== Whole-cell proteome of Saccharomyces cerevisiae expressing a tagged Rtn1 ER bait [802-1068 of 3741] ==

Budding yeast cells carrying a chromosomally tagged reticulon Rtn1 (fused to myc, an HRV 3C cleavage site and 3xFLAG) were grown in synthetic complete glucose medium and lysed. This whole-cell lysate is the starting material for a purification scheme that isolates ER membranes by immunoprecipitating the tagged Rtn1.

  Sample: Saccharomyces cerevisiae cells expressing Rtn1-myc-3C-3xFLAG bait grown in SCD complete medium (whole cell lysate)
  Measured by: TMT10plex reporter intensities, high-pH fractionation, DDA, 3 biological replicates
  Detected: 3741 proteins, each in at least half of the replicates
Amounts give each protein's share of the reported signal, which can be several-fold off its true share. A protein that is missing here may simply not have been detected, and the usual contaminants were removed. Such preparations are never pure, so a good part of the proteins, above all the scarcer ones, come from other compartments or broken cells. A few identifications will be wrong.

Carbon catabolite-derepressing protein kinase (SNF1): 0.032%, known location: cytoplasm and nucleus; Cell division control protein 53 (CDC53): 0.032%, known location: cytoplasm and nucleus; High mobility group protein 1 (HMO1): 0.032%, known location: nucleus and nucleolus; Flavohemoprotein (YHB1): 0.032%, known location: cytoplasm; Nuclear transport factor 2 (NTF2): 0.032%, known location: cytoplasm; Uncharacterized protein YPR148C (YPR148C): 0.032%, known location: cytoplasm; Casein kinase I homolog HRR25 (HRR25): 0.032%, known location: cytoplasm and nucleus; Ypt/Rab-type GTPase YPT7 (YPT7): 0.032%, known location: late endosome and vacuole.
Broad-specificity phosphatase YOR283W (YOR283W): 0.032%, known location: cytoplasm and nucleus; tRNA (adenine(58)-N(1))-methyltransferase catalytic subunit TRM61 (GCD14): 0.032%, known location: nucleus; ATP-dependent helicase FUN30 (FUN30): 0.032%, known location: nucleus and chromosome; Ras-related protein SEC4 (SEC4): 0.032%, known location: cytoplasmic vesicle and secretory vesicle membrane; GTP-binding protein YPT31/YPT8 (YPT31): 0.032%, known location: Golgi; Large ribosomal subunit protein eL29 (RPL29): 0.032%, known location: cytoplasm; Pyruvate dehydrogenase complex protein X component, mitochondrial (PDX1): 0.031%, known location: mitochondrion; Probable electron transfer flavoprotein-ubiquinone oxidoreductase, mitochondrial (CIR2): 0.031%, known location: mitochondrion.
Nucleoporin NUP170 (NUP170): 0.031%, known location: nucleus and nuclear pore complex; Signal recognition particle receptor subunit alpha homolog (SRP101): 0.031%, known location: endoplasmic reticulum; Cytochrome b-c1 complex subunit 1, mitochondrial (COR1): 0.031%, known location: mitochondrion; Nucleoporin NUP116/NSP116 (NUP116): 0.031%, known location: nucleus and nuclear pore complex; 20S rRNA accumulation protein 4 (TSR4): 0.031%, known location: cytoplasm; Alpha-1,2-mannosyltransferase MNN2 (MNN2): 0.031%, known location: Golgi; ATP synthase subunit d, mitochondrial (ATP7): 0.031%, known location: mitochondrion; Phosphomevalonate kinase (ERG8): 0.031%, known location: cytoplasm.
Glycine dehydrogenase (decarboxylating), mitochondrial (GCV2): 0.031%, known location: mitochondrion; Ribosome-interacting GTPase 2 (RBG2): 0.031%, known location: cytoplasm; Styryl dye vacuolar localization protein 3 (SVL3): 0.031%, known location: cytoplasm and bud; Rab GDP-dissociation inhibitor (GDI1): 0.031%, known location: cytoplasm; Glucosidase 2 subunit alpha (ROT2): 0.031%, known location: endoplasmic reticulum; P1707_RE: 0.031%; Tricalbin-2 (TCB2): 0.031%, known location: cell membrane and endoplasmic reticulum; Homocitrate synthase, cytosolic isozyme (LYS20): 0.031%, known location: cytoplasm.
Phosphatidylethanolamine N-methyltransferase (CHO2): 0.031%, known location: endoplasmic reticulum; Nucleolar protein 16 (NOP16): 0.031%, known location: nucleus and nucleolus; S-(hydroxymethyl)glutathione dehydrogenase (SFA1): 0.031%, known location: cytoplasm and mitochondrion; Cargo-transport protein YPP1 (YPP1): 0.031%, known location: cytoplasmic granule and cell membrane; Translation machinery-associated protein 64 (TMA64): 0.031%; Protein ISD11 (ISD11): 0.031%, known location: mitochondrion; 4-aminobutyrate aminotransferase (UGA1): 0.031%, known location: cytoplasm; NADP-dependent alcohol dehydrogenase 6 (ADH6): 0.031%, known location: cytoplasm and nucleus.
Vacuolar protein-sorting-associated protein 24 (VPS24): 0.031%, known location: endosome membrane and endomembrane system; Thiosulfate sulfurtransferase TUM1 (TUM1): 0.031%, known location: mitochondrion and cytoplasm; Anthranilate phosphoribosyltransferase (TRP4): 0.031%; SRP-independent targeting protein 3 (PHO88): 0.031%, known location: endoplasmic reticulum and mitochondrion; Ribosomal RNA small subunit methyltransferase NEP1 (EMG1): 0.031%, known location: nucleus and nucleolus; Nuclear polyadenylated RNA-binding protein 4 (HRP1): 0.031%, known location: cytoplasm and nucleus; DNA-directed RNA polymerases I and III subunit RPAC2 (RPC19): 0.03%, known location: nucleus and nucleolus; Protein TOM71 (TOM71): 0.03%, known location: mitochondrion.
Translation machinery-associated protein 22 (TMA22): 0.03%, known location: cytoplasm; BEM1-interacting protein 1 (BOI1): 0.03%, known location: bud and bud neck; RNA polymerase II transcriptional coactivator SUB1 (SUB1): 0.03%, known location: nucleus; DNA polymerase epsilon catalytic subunit A (POL2): 0.03%, known location: nucleus; SMY2 homolog 2 (SYH1): 0.03%, known location: cytoplasm; Uncharacterized peptidase YFR006W (YFR006W): 0.03%, known location: membrane; Imitation switch two complex protein 1 (ITC1): 0.03%, known location: nucleus; Nucleosome assembly protein (NAP1): 0.03%, known location: cytoplasm and nucleus.
Monoglyceride lipase (YJU3): 0.03%, known location: lipid droplet and cytoplasm; Protein kinase C-like 1 (PKC1): 0.03%; Ubiquitin-like protein SMT3 (SMT3): 0.03%; 6,7-dimethyl-8-ribityllumazine synthase (RIB4): 0.03%, known location: mitochondrion; Twinfilin-1 (TWF1): 0.03%, known location: cytoplasm and cytoskeleton; SIT4-associating protein SAP190 (SAP190): 0.03%, known location: cytoplasm; Large ribosomal subunit protein uL15 (RPL28): 0.03%, known location: cytoplasm; Prohibitin-2 (PHB2): 0.03%, known location: mitochondrion.
Prefoldin subunit 4 (GIM3): 0.03%; Inosine triphosphate pyrophosphatase (HAM1): 0.03%, known location: cytoplasm and nucleus; Ribosomal RNA-processing protein 14 (RRP14): 0.03%, known location: nucleus and nucleolus; Cell wall protein CWP1 (CWP1): 0.03%, known location: secreted and cell wall; Mitochondrial import inner membrane translocase subunit TIM9 (TIM9): 0.03%, known location: mitochondrion; THO complex subunit HPR1 (HPR1): 0.03%, known location: nucleus; Mitochondrial import inner membrane translocase subunit TIM50 (TIM50): 0.03%, known location: mitochondrion; Congo red hypersensitive protein 1 (CRH1): 0.03%, known location: secreted and cell wall.
Mitochondrial-processing peptidase subunit beta (MAS1): 0.03%, known location: mitochondrion; Protein MRH1 (MRH1): 0.03%, known location: cell membrane and mitochondrion; Prefoldin subunit 5 (GIM5): 0.03%; Uncharacterized SVF1-like protein YLR225C (YLR225C): 0.03%, known location: cytoplasm; ATPase GET3 (GET3): 0.03%, known location: cytoplasm and endoplasmic reticulum; Small ribosomal subunit protein uS14B (RPS29B): 0.03%, known location: cytoplasm; Nucleoporin NUP57 (NUP57): 0.03%, known location: nucleus and nuclear pore complex; U3 small nucleolar RNA-associated protein 6 (UTP6): 0.029%, known location: nucleus and nucleolus.
DNA repair protein RAD50 (RAD50): 0.029%, known location: nucleus and chromosome; SED5-binding protein 3 (SFB3): 0.029%, known location: cytoplasm and Golgi; tRNA-dihydrouridine(47) synthase [NAD(P)(+)] (DUS3): 0.029%, known location: cytoplasm and nucleus; Ribosome biogenesis protein TSR1 (TSR1): 0.029%, known location: cytoplasm and nucleus; Serine/arginine (SR)-type shuttling mRNA binding protein HRB1 (HRB1): 0.029%, known location: cytoplasm and nucleus; Alpha-mannosidase (AMS1): 0.029%, known location: vacuole; Mitochondrial inner membrane i-AAA protease supercomplex subunit YME1 (YME1): 0.029%, known location: mitochondrion; General transcriptional corepressor CYC8 (CYC8): 0.029%, known location: nucleus.
tRNA (guanine-N(7)-)-methyltransferase non-catalytic subunit TRM82 (TRM82): 0.029%, known location: nucleus; ADP-ribosylation factor-binding protein GGA1 (GGA1): 0.029%, known location: Golgi; Bud site selection protein 27 (BUD27): 0.029%, known location: cytoplasm; Multisubstrate pseudouridine synthase 7 (PUS7): 0.029%, known location: nucleus and cytoplasm; U3 small nucleolar RNA-associated protein 5 (UTP5): 0.029%, known location: nucleus and nucleolus; Large ribosomal subunit protein P2B (RPP2B): 0.029%, known location: cytoplasm; Actin-related protein 2 (ARP2): 0.029%, known location: cytoplasm and cytoskeleton; Phosphoserine phosphatase (SER2): 0.029%.
Protein HMF1 (HMF1): 0.029%, known location: cytoplasm and nucleus; Pyridoxamine 5'-phosphate oxidase homolog (YPR172W): 0.029%, known location: cytoplasm and nucleus; Large ribosomal subunit protein eL37A (RPL37A): 0.029%, known location: cytoplasm; Small ribosomal subunit protein eS1B (RPS1B): 0.029%, known location: cytoplasm; Large ribosomal subunit protein uL14A (RPL23A): 0.029%, known location: cytoplasm; E3 ubiquitin-protein ligase HEL2 (HEL2): 0.028%, known location: cytoplasm; ATP-dependent RNA helicase DBP10 (DBP10): 0.028%, known location: nucleus and nucleolus; SWI/SNF complex subunit SWI3 (SWI3): 0.028%, known location: nucleus.
Pre-rRNA-processing protein ESF1 (ESF1): 0.028%, known location: nucleus and nucleolus; Probable 1,3-beta-glucanosyltransferase GAS3 (GAS3): 0.028%, known location: secreted and cell wall; Nucleoporin NUP192 (NUP192): 0.028%, known location: nucleus and nuclear pore complex; Cell morphogenesis protein PAG1 (TAO3): 0.028%; 60S ribosome subunit biogenesis protein NIP7 (NIP7): 0.028%, known location: cytoplasm and nucleus; Structural maintenance of chromosomes protein 4 (SMC4): 0.028%, known location: nucleus and cytoplasm; RNA polymerase-associated protein LEO1 (LEO1): 0.028%, known location: nucleus and nucleoplasm; Transaminated amino acid decarboxylase (ARO10): 0.028%, known location: cytoplasm.
Protease B inhibitor 2 (PBI2): 0.028%, known location: cytoplasm; Succinate dehydrogenase [ubiquinone] flavoprotein subunit, mitochondrial (SDH1): 0.028%, known location: mitochondrion; Glutaredoxin-2 (GRX2): 0.028%, known location: cytoplasm and mitochondrion; DNA-directed RNA polymerase I subunit RPA43 (RPA43): 0.028%, known location: nucleus and nucleolus; Nucleoporin NUP133 (NUP133): 0.028%, known location: nucleus and nuclear pore complex; Glutamine-dependent NAD(+) synthetase (QNS1): 0.028%; Replication factor C subunit 2 (RFC2): 0.028%, known location: nucleus; Probable family 17 glucosidase SCW10 (SCW10): 0.028%, known location: secreted and cell wall.
Guanine nucleotide exchange factor SRM1 (SRM1): 0.028%, known location: nucleus; Pyridoxal phosphate homeostasis protein (YBL036C): 0.028%, known location: cytoplasm and nucleus; Adenine deaminase (AAH1): 0.028%, known location: cytoplasm and nucleus; Killer toxin-resistance protein 5 (KRE5): 0.028%, known location: endoplasmic reticulum; U3 small nucleolar RNA-associated protein 7 (UTP7): 0.028%, known location: nucleus and nucleolus; ER-retained PMA1-suppressing protein 1 (EPS1): 0.028%, known location: endoplasmic reticulum; Trafficking protein particle complex subunit 33 (TRS33): 0.028%, known location: Golgi and endoplasmic reticulum; Ribosomal RNA-processing protein 9 (RRP9): 0.028%, known location: nucleus and nucleolus.
Nuclear cap-binding protein subunit 2 (CBC2): 0.028%, known location: nucleus and cytoplasm; Vacuolar protein sorting-associated protein 5 (VPS5): 0.028%, known location: cytoplasm and Golgi; Metal resistance protein YCF1 (YCF1): 0.028%, known location: vacuole; 13 kDa ribonucleoprotein-associated protein (SNU13): 0.028%, known location: nucleus and nucleolus; Cell division control protein 11 (CDC11): 0.028%, known location: membrane and bud neck; Large ribosomal subunit protein uL24A (RPL26A): 0.027%, known location: cytoplasm; RNA-binding protein MRN1 (MRN1): 0.027%, known location: cytoplasm; Ferrochelatase, mitochondrial (HEM15): 0.027%, known location: mitochondrion.
Eukaryotic translation initiation factor eIF-1 (SUI1): 0.027%; U3 small nucleolar RNA-associated protein 13 (UTP13): 0.027%, known location: nucleus and nucleolus; Uncharacterized protein YMR196W (YMR196W): 0.027%; GPI ethanolamine phosphate transferase 2 (LAS21): 0.027%, known location: endoplasmic reticulum; Uridylate kinase (URA6): 0.027%, known location: cytoplasm and nucleus; U3 small nucleolar ribonucleoprotein protein IMP4 (IMP4): 0.027%, known location: nucleus and nucleolus; Delta-aminolevulinic acid dehydratase (HEM2): 0.027%; GRIP domain-containing protein RUD3 (RUD3): 0.027%, known location: Golgi.
Choline kinase (CKI1): 0.027%, known location: cytoplasm; Nuclear protein localization protein 4 (NPL4): 0.027%, known location: cytoplasm and perinuclear region; Pyruvate dehydrogenase E1 component subunit beta, mitochondrial (PDB1): 0.027%, known location: mitochondrion; Large ribosomal subunit protein eL8A (RPL8A): 0.027%, known location: cytoplasm; Kinetochore protein SLK19 (SLK19): 0.027%, known location: chromosome and centromere; Ras-related protein RSR1 (RSR1): 0.027%, known location: cell membrane; 1,3-beta-glucan synthase component FKS1 (FKS1): 0.027%, known location: mitochondrion and cell membrane; Ribosome assembly protein 1 (RIA1): 0.027%, known location: cytoplasm.
Actin-related protein 4 (ARP4): 0.027%, known location: nucleus; Endochitinase (CTS1): 0.027%, known location: secreted and cell wall; Altered inheritance of mitochondria protein 21 (AIM21): 0.027%, known location: cytoplasm and cytoskeleton; Probable circularly permuted 1,3-beta-glucanase TOS1 (TOS1): 0.027%, known location: secreted and cell wall; SAGA complex/transcription factor TFIID complex subunit TAF5 (TAF5): 0.027%, known location: nucleus; D-lactate dehydrogenase [cytochrome] 1, mitochondrial (DLD1): 0.027%, known location: mitochondrion; V-type proton ATPase subunit a, vacuolar isoform (VPH1): 0.027%, known location: vacuole; DNA ligase 1 (CDC9): 0.027%, known location: mitochondrion and nucleus.
Exocyst complex component SEC6 (SEC6): 0.027%, known location: cytoplasm; Malate dehydrogenase, cytoplasmic (MDH2): 0.026%, known location: cytoplasm; MAP-homologous protein 1 (MHP1): 0.026%, known location: cytoplasm and cytoskeleton; DNA polymerase alpha catalytic subunit A (POL1): 0.026%, known location: nucleus; Ribosomal RNA-processing protein 1 (RRP1): 0.026%, known location: nucleus and nucleolus; Ceramide-binding protein SVF1 (SVF1): 0.026%, known location: Golgi and endoplasmic reticulum; Nucleolar protein 6 (NOP6): 0.026%, known location: nucleus and nucleolus; Ribosome biogenesis protein RLP7 (RLP7): 0.026%, known location: nucleus and nucleolus.
Stress protein DDR48 (DDR48): 0.026%; Mitochondrial import receptor subunit TOM22 (TOM22): 0.026%, known location: mitochondrion; Probable pseudouridine-5'-phosphatase YKL033W-A (YKL033W-A): 0.026%; 1-acyl-sn-glycerol-3-phosphate acyltransferase (SLC1): 0.026%, known location: lipid droplet; Peptidyl-prolyl cis-trans isomerase (FPR3): 0.026%, known location: nucleus and nucleolus; Superoxide dismutase 1 copper chaperone (CCS1): 0.026%, known location: cytoplasm and mitochondrion; Ribosome biogenesis protein BRX1 (BRX1): 0.026%, known location: nucleus and nucleolus; Suppressor of glycerol defect protein 1 (SGD1): 0.026%, known location: nucleus and nucleolus.
Signal recognition particle subunit SRP68 (SRP68): 0.026%, known location: cytoplasm and nucleus; Cell division control protein 73 (CDC73): 0.026%, known location: nucleus and nucleoplasm; Folylpolyglutamate synthase (MET7): 0.026%, known location: mitochondrion and cytoplasm; Small ribosomal subunit protein mS47 (EHD3): 0.026%, known location: mitochondrion; Translation initiation factor eIF2B subunit beta (GCD7): 0.026%, known location: cytoplasm and cytosol; Silent chromatin protein ESC1 (ESC1): 0.026%, known location: nucleus; Guanosine-diphosphatase (GDA1): 0.026%, known location: Golgi; Protein BCP1 (BCP1): 0.026%, known location: cytoplasm and nucleus.
Iron-sulfur cluster biogenesis chaperone, mitochondrial (SSQ1): 0.026%, known location: mitochondrion; U3 small nucleolar RNA-associated protein MPP10 (MPP10): 0.026%, known location: nucleus and nucleolus; Mitochondrial dicarboxylate transporter (DIC1): 0.026%, known location: mitochondrion; Chitin synthase regulator SKT5 (SKT5): 0.026%, known location: cell membrane; Small ribosomal subunit protein eS7B (RPS7B): 0.026%, known location: cytoplasm and nucleus; Rab proteins geranylgeranyltransferase component A (MRS6): 0.026%; Transcription initiation factor TFIID subunit 4 (TAF4): 0.026%, known location: nucleus; tRNA (guanosine(18)-2'-O)-methyltransferase (TRM3): 0.026%, known location: cytoplasm.
Synaptobrevin homolog YKT6 (YKT6): 0.026%, known location: cell membrane; Citrate/oxoglutarate carrier protein (YHM2): 0.025%, known location: mitochondrion; DNA mismatch repair protein MSH6 (MSH6): 0.025%, known location: nucleus; GTP-binding protein YPT52 (YPT52): 0.025%, known location: cell membrane and endoplasmic reticulum; Myosin-3 (MYO3): 0.025%, known location: cytoplasm and cytoskeleton; Glutaredoxin-1 (GRX1): 0.025%, known location: cytoplasm and nucleus; LETM1 domain-containing protein YLH47, mitochondrial (YLH47): 0.025%, known location: mitochondrion; AP-3 complex subunit delta (APL5): 0.025%, known location: Golgi and cytoplasmic vesicle.
Chromatin-remodeling ATPase INO80 (INO80): 0.025%, known location: nucleus; Serine/threonine-protein phosphatase 2B catalytic subunit A2 (CMP2): 0.025%; Serine/threonine-protein phosphatase 2B catalytic subunit A1 (CNA1): 0.025%; S-formylglutathione hydrolase (YJL068C): 0.025%, known location: cytoplasm; Kelch repeat-containing protein 3 (KEL3): 0.025%; Protoplast secreted protein 2 (PST2): 0.025%, known location: secreted; Protein MAK11 (MAK11): 0.025%, known location: nucleus and nucleolus; ATP synthase subunit 4, mitochondrial (ATP4): 0.025%, known location: mitochondrion.
Protein RFS1 (RFS1): 0.025%, known location: cytoplasm and membrane raft; Alpha-1,3-mannosyltransferase MNN1 (MNN1): 0.025%, known location: Golgi; Squalene epoxidase ERG1 (ERG1): 0.025%, known location: microsome membrane and endoplasmic reticulum; Protein NBA1 (NBA1): 0.025%, known location: bud neck and cytoplasm; Mannosyl-oligosaccharide glucosidase (CWH41): 0.025%, known location: endoplasmic reticulum; Oxysterol-binding protein homolog 2 (OSH2): 0.025%, known location: cell membrane and endoplasmic reticulum; DNA topoisomerase 1 (TOP1): 0.025%, known location: nucleus and nucleolus; L-asparaginase 1 (ASP1): 0.025%, known location: cytoplasm.
AP-1 complex subunit beta-1 (APL2): 0.025%, known location: cell membrane and membrane; Uncharacterized glycosyl hydrolase YBR056W (YBR056W): 0.025%, known location: mitochondrion; Probable electron transfer flavoprotein subunit alpha, mitochondrial (AIM45): 0.025%, known location: mitochondrion; CCA tRNA nucleotidyltransferase, mitochondrial (CCA1): 0.025%, known location: mitochondrion and cytoplasm; Cyclin-dependent kinase 1 (CDC28): 0.025%; Calcium-transporting ATPase 1 (PMR1): 0.025%, known location: Golgi; General negative regulator of transcription subunit 5 (NOT5): 0.025%, known location: cytoplasm and nucleus; Carboxypeptidase Y (PRC1): 0.025%, known location: vacuole.
Protein EMP47 (EMP47): 0.024%, known location: Golgi and endoplasmic reticulum; Protein PAM1 (PAM1): 0.024%; Ribosome biogenesis protein NSA1 (NSA1): 0.024%, known location: nucleus and nucleolus; Pantoate--beta-alanine ligase (PAN6): 0.024%, known location: cytoplasm and nucleus; Protein BZZ1 (BZZ1): 0.024%, known location: cytoplasm and cytoskeleton; Deoxyuridine 5'-triphosphate nucleotidohydrolase (DUT1): 0.024%; Phosphatidate cytidylyltransferase (CDS1): 0.024%, known location: endoplasmic reticulum and cytoplasmic vesicle; Protein FMP27, mitochondrial (FMP27): 0.024%, known location: cell membrane and endoplasmic reticulum.
Prenylated Rab acceptor 1 (YIP3): 0.024%, known location: Golgi and peroxisome; RNA polymerase II-associated protein 1 (PAF1): 0.024%, known location: nucleus and nucleoplasm; H/ACA ribonucleoprotein complex subunit NOP10 (NOP10): 0.024%, known location: nucleus and nucleolus; Nucleolar pre-ribosomal-associated protein 2 (URB2): 0.024%, known location: nucleus and nucleolus; Family of serine hydrolases 1 (FSH1): 0.024%, known location: cytoplasm and nucleus; S-methyl-5'-thioadenosine phosphorylase (MEU1): 0.024%, known location: cytoplasm and nucleus; SAGA complex subunit SPT7 (SPT7): 0.024%, known location: nucleus; Pumilio homology domain family member 4 (PUF4): 0.024%.
Chromatin structure-remodeling complex subunit RSC7 (NPL6): 0.024%, known location: nucleus; Putative glucokinase-2 (EMI2): 0.024%, known location: cytoplasm; Translation initiation factor eIF2B subunit delta (GCD2): 0.024%, known location: cytoplasm and cytosol; Prefoldin subunit 6 (YKE2): 0.024%, known location: nucleus; DNA damage-inducible protein 1 (DDI1): 0.024%, known location: cytoplasm and cell membrane; Glucose-signaling factor 2 (GSF2): 0.024%, known location: endoplasmic reticulum; Inactive metallocarboxypeptidase ECM14 (ECM14): 0.024%, known location: vacuole and secreted; LAS seventeen-binding protein 3 (LSB3): 0.024%, known location: cytoplasm.
Probable 26S proteasome regulatory subunit p28 (NAS6): 0.024%; Reduced viability upon starvation protein 167 (RVS167): 0.024%, known location: cytoplasm and cytoskeleton; Profilin (PFY1): 0.024%, known location: cytoplasm and cytoskeleton; Protein NRD1 (NRD1): 0.024%, known location: nucleus; Assembly chaperone of RPL4 (ACL4): 0.024%, known location: cytoplasm and nucleus; Elongator complex protein 3 (ELP3): 0.024%, known location: cytoplasm and nucleus; Oxysterol-binding protein homolog 7 (OSH7): 0.024%, known location: cytoplasm and cell membrane; NADH-cytochrome b5 reductase 1 (CBR1): 0.024%, known location: mitochondrion.
Large ribosomal subunit protein uL24B (RPL26B): 0.024%, known location: cytoplasm; Glycolipid 2-alpha-mannosyltransferase (KRE2): 0.024%, known location: Golgi; Adenylyltransferase and sulfurtransferase UBA4 (UBA4): 0.024%, known location: cytoplasm and cytosol; Exocyst complex component SEC15 (SEC15): 0.024%, known location: cytoplasm and cell membrane; Ubiquitin fusion degradation protein 1 (UFD1): 0.024%; Translation machinery-associated protein 7 (TMA7): 0.024%, known location: cytoplasm and nucleus; 25S rRNA (adenine(645)-N(1))-methyltransferase (RRP8): 0.023%, known location: nucleus and nucleolus; Serine/threonine-protein kinase STE20 (STE20): 0.023%, known location: cytoplasm and nucleus.
Ubiquitin carboxyl-terminal hydrolase 15 (UBP15): 0.023%, known location: cytoplasm and cytosol; TATA-binding protein-associated factor MOT1 (MOT1): 0.023%, known location: mitochondrion and nucleus; Protein EFR3 (EFR3): 0.023%.